Fmu (Sun) domain protein (ZMO0017), Zymomonas mobilis

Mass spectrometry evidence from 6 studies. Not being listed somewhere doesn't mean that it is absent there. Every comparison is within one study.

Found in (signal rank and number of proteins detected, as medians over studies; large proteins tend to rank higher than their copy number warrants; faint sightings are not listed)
* cultured cells: #510 of 1500 (6 studies, 430 to 770)

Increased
* aerobic vs anaerobic growth, rich medium, growth phase [Zymomonas mobilis ZM4 cells grown in rich medium with glucose]: 1.5x (n=3)
* aerobic vs anaerobic growth, rich medium, stationary phase [Zymomonas mobilis ZM4 cells grown in rich medium with glucose]: 1.6x (n=3)